Title: Homo sapiens ZC3H12A (Endoribonuclease ZC3H12A)

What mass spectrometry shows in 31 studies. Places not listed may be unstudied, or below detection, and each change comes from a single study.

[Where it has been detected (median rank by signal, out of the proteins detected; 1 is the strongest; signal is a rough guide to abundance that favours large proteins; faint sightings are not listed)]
head and neck squamous cell carcinoma tumor; rank 1400 of 9200 (1 study)
hCMEC/D3 cells; rank 1700 of 3200 (1 study)
iPSC-derived macrophages; rank 3700 of 5300 (1 study)
memory T cells; rank 3900 of 5500 (1 study)
HFFF-TERT fibroblasts (Homo sapiens with Human betaherpesvirus 5); rank 4700 of 7800 (1 study)
MM.1S cells; rank 4700 of 7600 (2 studies, 4500 to 4900)
JJN-3 cells; rank 5100 of 8400 (1 study)
MDA-MB-468 cells; rank 6300 of 11000 (1 study)
Jurkat cells; rank 5400 of 7700 (1 study)
LS180 cells; rank 6500 of 11000 (1 study)
NCI-H929 cells; rank 5900 of 8500 (1 study)
PSN1 cells; rank 6200 of 8900 (1 study)
induced pluripotent stem cells; rank 6700 of 9600 (1 study)
Huh7 cells; rank 7100 of 11000 (1 study)
SK-MEL-28 cells; rank 7200 of 11000 (1 study)
HEK293 cells; rank 7600 of 11000 (1 study)

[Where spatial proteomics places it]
cytosol; NCI-H727 cells

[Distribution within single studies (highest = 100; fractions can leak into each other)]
SUM149PT cells 100, HCC1143 cells 79, MCF7 cells 73, HCC1419 cells 67, down to CAL-51 cells 48
MDA-MB-468 cells 100, MDA-MB-453 cells 79, HCC1937 cells 76, HCC2157 cells 70, down to MDA-MB-231 cells 50
TALL-104 cells 100, MN-60 cells 60, COG-LL-356h cells 53, P12-ICHIKAWA cells 53, down to ALL-PO cells 19

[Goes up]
NS1 G184R vs NS1 G184 virus (dsRNA-binding mutant, F103/M106 background) [human A549 cells]: quantified only in dsRBD mutant FM G184R (n=6)
acetaminophen plus interleukin-6 vs interleukin-6 alone [human HepG2 hepatoma cells]: 1.9x (n=3)
elesclomol with CuCl2 vs vehicle (DMSO) [human HT-1080 fibrosarcoma cells]: 1.8x (n=3)
erdafitinib-resistant vs parental [human JMSU1 bladder cancer cells]: 2.1x (n=3)
long-term estrogen-deprived (LTED) vs parental, both serum-starved and unstimulated [human MCF7 breast cancer cells]: 1.7x (n=3)
dexamethasone vs solvent control [human MM1.S multiple myeloma cells]: 2.3x (n=4)
dexamethasone plus spironolactone 10 µM vs solvent control [human MM1.S multiple myeloma cells]: 1.9x (n=4)
temozolomide for 6 days vs untreated [human U251 glioblastoma cells under continuous temozolomide treatment]: 1.6x (n=5)

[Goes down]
EBV infection (4 days) vs uninfected [primary B cells isolated from human peripheral blood and cultured]: 1.4x (n=3)
EBV infection (7 days) vs uninfected [primary B cells isolated from human peripheral blood and cultured]: 1.5x (n=3)
EBV infection (14 days) vs uninfected [primary B cells isolated from human peripheral blood and cultured]: 1.6x (n=3)
EBV infection (28 days) vs uninfected [primary B cells isolated from human peripheral blood and cultured]: 1.9x (n=3)
day 3 of neuronal differentiation vs undifferentiated iPSCs [human KOLF2.1J iPSCs differentiated into neurons in culture]: quantified only in day 0 (n=5)
10 µM TBBPA vs DMSO (8 days) [in vitro differentiated human SGBS adipocytes]: 1.8x (n=4)

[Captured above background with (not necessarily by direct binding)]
RNA1.2 sense probe vs antisense probe [lncRNA RAP-MS pull-downs from human foreskin fibroblasts lytically infected with HCMV Toledo]: quantified only in RNA1.2 sense (n=2)
RNA4.9 sense probe vs antisense probe [lncRNA RAP-MS pull-downs from human foreskin fibroblasts lytically infected with HCMV Toledo]: quantified only in RNA4.9 sense (n=2)
RNA2.7 sense probe vs antisense probe [lncRNA RAP-MS pull-downs from human foreskin fibroblasts lytically infected with HCMV Toledo]: quantified only in RNA2.7 sense (n=2)
UltraID-MALT1 wild type vs UltraID-P2A-MALT1 control [streptavidin pull-downs of biotin-labelled proteins from MALT1-knockout Jurkat cells reconstituted with UltraID constructs]: quantified only in UltraID-MALT1 wt (n=3)

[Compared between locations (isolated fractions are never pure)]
nucleus vs cytosol, resting cells [Homo sapiens CD4+ T cells]: 2.9x lower (n=3)
membrane/organelle fraction vs cytosol, resting cells [Homo sapiens CD4+ T cells]: 1.7x lower (n=3)

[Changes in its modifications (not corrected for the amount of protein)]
S344 phosphorylation (Q5D1E8): 4 days vs 0 min of differentiation [human pluripotent stem cells differentiating into cerebral organoids]: 1.5x lower (n=4)
S344 phosphorylation (Q5D1E8): 8 days vs 0 min of differentiation [human pluripotent stem cells differentiating into cerebral organoids]: 1.5x lower (n=4)
S359 phosphorylation (Q5D1E8): 10% serum (10 min) vs untreated [human HaCaT cells]: 16x lower (n=4)
S535 phosphorylation (Q5D1E8): 10% serum (10 min) vs untreated [human BT-474 cells]: 2.2x higher (n=4)
S535 phosphorylation (Q5D1E8): 10% serum (10 min) vs untreated [human cardiac myocytes (HCM) in culture]: 2.3x higher (n=4)
S535 phosphorylation (Q5D1E8): 10% serum (10 min) vs untreated [human ML-1 cells]: 2.9x higher (n=4)
T98 phosphorylation (Q5D1E8): 10% serum (10 min) vs untreated [human ML-1 cells]: 29x lower (n=4)